Title: PETE, Plastocyanin, chloroplastic, Solanum lycopersicum

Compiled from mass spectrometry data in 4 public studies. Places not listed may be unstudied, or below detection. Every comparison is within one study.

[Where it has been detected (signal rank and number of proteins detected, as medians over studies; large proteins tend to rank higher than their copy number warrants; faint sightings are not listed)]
• leaf: rank 370 of 2100 (1 study)
• stamen: rank 1100 of 2100 (1 study)

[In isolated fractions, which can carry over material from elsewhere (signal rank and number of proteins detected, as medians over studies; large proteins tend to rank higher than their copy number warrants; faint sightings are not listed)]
• phloem exudate: rank 160 of 1900 (1 study)
• xylem sap: rank 120 of 810 (1 study)